## PAN3, PAN2-PAN3 deadenylation complex subunit PAN3, Saccharomyces cerevisiae

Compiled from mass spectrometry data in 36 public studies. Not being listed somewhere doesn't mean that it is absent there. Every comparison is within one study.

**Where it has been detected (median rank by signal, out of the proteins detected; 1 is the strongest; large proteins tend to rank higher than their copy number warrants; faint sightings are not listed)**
cultured cells: rank 2100 of 3800 (34 studies, middle half 1800 to 2300)

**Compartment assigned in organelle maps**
cytosol: yeast cells

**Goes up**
whi2 deletion vs wild type — Saccharomyces cerevisiae P1 strain colonies grown 4 days on GMA medium — 1.5x (n=3)
Zeocin vs untreated, in wild-type cells — chromatin fraction of alpha-factor G1-arrested Saccharomyces cerevisiae cells — 1.3x (n=3)

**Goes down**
nitrogen limitation (C/N 50) vs carbon limitation — Saccharomyces cerevisiae chemostat cultures at dilution rate 0.2 per hour — 1.3x (n=2)
PAN3 deletion vs wild type — Saccharomyces cerevisiae cells — quantified only in wild type (n=4)

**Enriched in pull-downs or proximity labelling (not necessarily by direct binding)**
Tpk2-TurboID pull-down vs wild type without TurboID — streptavidin pull-downs from Saccharomyces cerevisiae cells — quantified only in Tpk2-TurboID (n=2)